AGT – Angiotensinogen in Homo sapiens [P01019] (entries 1 to 196 of 393)

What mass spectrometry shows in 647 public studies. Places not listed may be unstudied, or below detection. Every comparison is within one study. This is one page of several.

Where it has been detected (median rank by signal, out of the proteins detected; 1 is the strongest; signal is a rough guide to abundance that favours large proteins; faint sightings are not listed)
• cerebrospinal fluid: rank 24 of 680 (34 studies, middle half 20 to 34)
• 3D intestinal model: rank 30 of 1100 (1 study)
• 3D intestinal model (Homo sapiens with Entamoeba histolytica): rank 42 of 1200 (1 study)
• amniotic fluid cells: rank 58 of 1800 (3 studies, 28 to 1900)
• follicular fluid: rank 38 of 590 (2 studies, 16 to 60)
• gingival crevicular fluid (Homo sapiens with microbial community): rank 82 of 2500 (1 study)
• surgical drain fluid: rank 71 of 1700 (1 study)
• bile: rank 94 of 2000 (2 studies, 49 to 140)
• IVF culture medium: rank 22 of 88 (1 study)
• mural thrombus: rank 110 of 1700 (1 study)
• aortic valve: rank 170 of 3800 (1 study)
• aqueous humor: rank 75 of 700 (7 studies, 39 to 110)
• drain fluid: rank 110 of 1500 (1 study)
• exhaled breath condensate: rank 49 of 270 (1 study)
• blood plasma (Homo sapiens with Severe acute respiratory syndrome coronavirus 2): rank 52 of 290 (1 study)
• cerebrospinal fluid (Homo sapiens with Streptococcus pneumoniae): rank 39 of 160 (1 study)
• mitral valve: rank 170 of 3000 (1 study)
• wound fluid: rank 85 of 750 (1 study)
• cord blood plasma: rank 38 of 150 (1 study)
• synovial fluid: rank 56 of 310 (3 studies, 35 to 77)
• dermal interstitial fluid: rank 120 of 1300 (1 study)
• blood serum: rank 59 of 310 (37 studies, middle half 46 to 69)
• bronchoalveolar lavage fluid: rank 150 of 1800 (5 studies, 73 to 900)
• blood plasma: rank 63 of 310 (80 studies, middle half 53 to 73)
• bronchoalveolar lavage fluid (Homo sapiens with Severe acute respiratory syndrome coronavirus 2): rank 100 of 720 (1 study)
• lymph node: rank 180 of 2000 (1 study)
• intervertebral disc: rank 150 of 1400 (1 study)
• platelet-rich fibrin: rank 63 of 180 (1 study)
• sonicate fluid: rank 210 of 1900 (2 studies, 150 to 260)
• blood: rank 150 of 950 (3 studies, 43 to 1600)
• vitreous humor: rank 120 of 600 (4 studies, 82 to 170)
• ovary: rank 240 of 2300 (1 study)
• uterine fluid: rank 250 of 2400 (1 study)
• dental pulp: rank 160 of 870 (1 study)
• tear fluid: rank 290 of 2700 (6 studies, 130 to 520)
• lymph node perfusate: rank 220 of 1500 (1 study)
• trigeminal ganglion: rank 270 of 2300 (1 study)
• exhaled breath condensate (Homo sapiens with Mycobacterium tuberculosis): rank 89 of 240 (1 study)
• NP/inner annulus fibrosus: rank 180 of 990 (1 study)
• nasal secretions: rank 220 of 1400 (1 study)
• inner annulus fibrosus: rank 180 of 970 (1 study)
• jaw bone: rank 79 of 190 (1 study)
• dorsal subventricular zone: rank 160 of 770 (1 study)
• olfactory mucosa: rank 340 of 3300 (1 study)
• mammary gland: rank 190 of 950 (1 study)
• carotid artery: rank 220 of 1200 (2 studies, 170 to 270)
• liver perfusate: rank 88 of 170 (1 study)
• cerebral thrombus: rank 160 of 530 (1 study)
• glioblastoma tumor: rank 390 of 3100 (1 study)
• nucleus pulposus: rank 200 of 830 (1 study)
• breast: rank 370 of 2600 (5 studies, 140 to 1100)
• cerebellar cortex: rank 200 of 790 (1 study)
• semen: rank 200 of 720 (1 study)
• embryo: rank 260 of 1200 (1 study)
• maternal-fetal contact region: rank 260 of 1200 (1 study)
• outer annulus fibrosus: rank 300 of 1500 (1 study)
• right ventricle myocardium: rank 400 of 2600 (1 study)
• carotid atherosclerotic plaque: rank 440 of 3000 (2 studies, 320 to 560)
• liver metastasis: rank 700 of 7000 (1 study)
• seroma fluid: rank 120 of 210 (1 study)
• placenta: rank 380 of 2000 (2 studies, 290 to 480)
• lateral ganglionic eminence: rank 240 of 770 (1 study)
• peripheral nerve: rank 180 of 450 (1 study)
• ocular surface: rank 350 of 1600 (1 study)
• urine: rank 260 of 910 (12 studies, middle half 180 to 380)
• anus: rank 450 of 2600 (1 study)
• visceral adipose tissue: rank 430 of 2300 (3 studies, 290 to 560)
• femoral artery: rank 550 of 3600 (1 study)
• paraganglioma: rank 540 of 3500 (1 study)
• head and neck squamous cell carcinoma tumor: rank 890 of 9200 (1 study)
• cerebellar white matter: rank 280 of 890 (1 study)
• medial ganglionic eminence: rank 270 of 760 (1 study)
• thoracic aorta: rank 810 of 6800 (1 study)
• subcutaneous adipose tissue: rank 460 of 2200 (3 studies, 430 to 570)
• left ventricle myocardium: rank 510 of 2700 (3 studies, 460 to 1700)
• ovarian tumor: rank 880 of 7300 (3 studies, 720 to 2400)
• glomeruli: rank 660 of 3800 (2 studies, 590 to 730)
• seminal vesicle: rank 460 of 1800 (1 study)
• C3A cells: rank 650 of 3400 (1 study)
• intervertebral disc (Homo sapiens with Mycobacterium tuberculosis): rank 410 of 1400 (1 study)
• pancreatic tumor stroma: rank 510 of 1900 (1 study)
• uterosacral ligament: rank 350 of 870 (1 study)
• abdominal aorta: rank 290 of 600 (1 study)
• gingival crevicular fluid: rank 360 of 880 (1 study)
• infrarenal aorta: rank 590 of 2300 (1 study)
• amnion: rank 560 of 2100 (1 study)
• synovial membrane: rank 1000 of 7000 (1 study)
• saliva: rank 350 of 780 (6 studies, 220 to 430)
• skull: rank 820 of 4200 (2 studies, 460 to 1200)
• skin: rank 730 of 3200 (12 studies, middle half 430 to 940)
• breast milk: rank 280 of 460 (1 study)
• spinal cord: rank 380 of 820 (1 study)
• urinary bladder: rank 900 of 4600 (1 study)
• chorionic villi: rank 370 of 770 (1 study)
• kidney tubulointerstitium: rank 1100 of 6800 (1 study)
• left atrium: rank 980 of 5300 (1 study)
• left ventricle: rank 960 of 5000 (5 studies, 750 to 2200)
• meninges: rank 720 of 2800 (2 studies, 500 to 940)
• HepG2 cells: rank 1100 of 6200 (19 studies, middle half 920 to 1500)
• sural nerve: rank 430 of 920 (1 study)
• Huh7 cells (Homo sapiens with Severe acute respiratory syndrome coronavirus 2): rank 1200 of 7600 (1 study)
• medulla oblongata: rank 760 of 2900 (1 study)
• arterial media: rank 370 of 670 (1 study)
• endometrial organoids: rank 480 of 1100 (1 study)
• subplate: rank 420 of 830 (1 study)
• Huh7 cells: rank 1300 of 7400 (9 studies, middle half 1100 to 1800)
• appendix: rank 670 of 2000 (1 study)
• prostate: rank 750 of 2500 (3 studies, 640 to 3000)
• red blood cells: rank 460 of 930 (1 study)
• thyroid: rank 690 of 2000 (2 studies, 470 to 910)
• tear fluid and conjunctival cells: rank 510 of 1100 (1 study)
• lung: rank 870 of 3200 (10 studies, middle half 600 to 1300)
• lung tumor: rank 1200 of 5700 (4 studies, 980 to 2200)
• colon submucosa/wall: rank 850 of 3000 (1 study)
• adrenal medulla: rank 780 of 2400 (1 study)
• glomerulus: rank 680 of 1800 (3 studies, 570 to 1300)
• sputum: rank 590 of 1400 (4 studies, 78 to 980)
• heart left ventricle: rank 1100 of 4300 (4 studies, 890 to 1700)
• blood platelets: rank 980 of 3700 (2 studies, 880 to 1100)
• kidney cortex: rank 1100 of 4600 (2 studies, 950 to 1300)
• skull bone marrow: rank 1100 of 4300 (1 study)
• striatum: rank 470 of 840 (1 study)
• brainstem: rank 1000 of 4000 (1 study)
• HepaRG cells: rank 790 of 2300 (2 studies, 700 to 880)
• tumor interstitial fluid: rank 820 of 2200 (1 study)
• high-grade glioma: rank 1000 of 3500 (2 studies, 520 to 1500)
• Huh7 cells (Homo sapiens with SARS coronavirus): rank 1400 of 6500 (1 study)
• liver: rank 1200 of 4700 (21 studies, middle half 1000 to 1400)
• adrenal gland: rank 1400 of 6300 (3 studies, 800 to 2300)
• colon: rank 1200 of 4300 (7 studies, 460 to 2500)
• thrombus: rank 750 of 1800 (2 studies, 520 to 970)
• pancreatic tumor: rank 1300 of 5100 (4 studies, 1100 to 2200)
• right atrium: rank 1300 of 5200 (2 studies, 1000 to 1600)
• myocardium: rank 990 of 2800 (1 study)
• platelets: rank 1100 of 3500 (3 studies, 1100 to 2400)
• vertebra: rank 1500 of 5700 (1 study)
• brain: rank 1300 of 4500 (4 studies, 1100 to 1600)
• meningioma: rank 770 of 1600 (2 studies, 510 to 1000)
• left atrial appendage: rank 900 of 2200 (1 study)
• kidney: rank 1100 of 3200 (7 studies, 690 to 1700)
• hepatocytes: rank 1200 of 3500 (7 studies, 570 to 1500)
• frontal lobe: rank 1100 of 3000 (1 study)
• diffuse intrinsic pontine glioma cells: rank 1300 of 4100 (1 study)
• ovarian carcinoma: rank 1300 of 4400 (1 study)
• medulloblastoma: rank 1800 of 7700 (2 studies, 1100 to 2400)
• pancreatic β-like cell spheroids: rank 990 of 2400 (1 study)
• pleura: rank 1500 of 5500 (1 study)
• primary hepatocytes: rank 1500 of 4900 (3 studies, 1200 to 1900)
• skeletal muscle: rank 1100 of 3000 (9 studies, middle half 970 to 1400)
• colon mucosa: rank 1300 of 3700 (4 studies, 760 to 1600)
• colorectal tumor: rank 1500 of 5100 (4 studies, 970 to 2600)
• Hep3B2.1-7 cells: rank 1700 of 6600 (1 study)
• hepatocyte spheroids: rank 1200 of 3200 (3 studies, 440 to 1900)
• glioblastoma: rank 1000 of 2300 (3 studies, 630 to 1200)
• Huh7 cells (Homo sapiens with Poliovirus): rank 930 of 1800 (1 study)
• thyroid gland: rank 1400 of 4100 (2 studies, 750 to 2100)
• nasal mucosa: rank 1100 of 2400 (2 studies, 500 to 1700)
• gingiva: rank 870 of 1400 (1 study)
• intestine: rank 1100 of 2200 (1 study)
• ECRF24 cells: rank 1300 of 3300 (1 study)
• temporal artery: rank 1500 of 4200 (1 study)
• muscle-tendon tissue: rank 1300 of 3000 (1 study)
• craniopharyngioma: rank 1400 of 3600 (1 study)
• occipital artery: rank 1600 of 4200 (1 study)
• parietal cortex: rank 1500 of 3700 (1 study)
• temporal lobe: rank 1500 of 3800 (1 study)
• bile duct: rank 1700 of 4600 (1 study)
• occipital cortex: rank 1600 of 3800 (1 study)
• heart: rank 1400 of 3100 (2 studies, 760 to 2000)
• cerebellum: rank 1500 of 3700 (5 studies, 1200 to 2400)
• Huh7 cells (Homo sapiens with Dengue virus): rank 1100 of 1800 (1 study)
• HepAD38 cells: rank 1700 of 4400 (1 study)
• LS174T cells: rank 2000 of 6000 (1 study)
• melanoma: rank 2000 of 6100 (2 studies, 1700 to 2400)
• pancreatic neuroendocrine neoplasm: rank 2200 of 7000 (1 study)
• medulloblastoma tumor: rank 2400 of 8300 (1 study)
• metastatic tumor: rank 1200 of 2100 (1 study)
• white matter: rank 1600 of 3600 (3 studies, 1500 to 2400)
• right atrial appendage: rank 1700 of 3900 (1 study)
• esophagus: rank 1900 of 4600 (4 studies, 740 to 3200)
• pancreas: rank 2200 of 6300 (2 studies)
• jejunal mucosa: rank 2200 of 6400 (1 study)
• amygdala: rank 1200 of 1700 (1 study)
• ileum: rank 1700 of 3500 (1 study)
• interventricular septum: rank 2100 of 5400 (1 study)
• stem cell-derived islets: rank 1900 of 4700 (1 study)
• neutrophils: rank 2000 of 5000 (1 study)
• soleus muscle: rank 1900 of 4700 (2 studies, 1900 to 2000)
• prefrontal cortex: rank 2000 of 5100 (2 studies, 820 to 3200)
• oocytes: rank 1200 of 1900 (1 study)
• premotor cortex: rank 1800 of 3700 (1 study)
• pancreatic stroma: rank 1300 of 2000 (1 study)
• frontal cortex: rank 1800 of 3900 (4 studies, 1600 to 2200)
• anterior lens capsule: rank 2200 of 5500 (1 study)
• Purkinje cells: rank 1700 of 3400 (1 study)
• breast tumor: rank 1700 of 3200 (5 studies, 540 to 2100)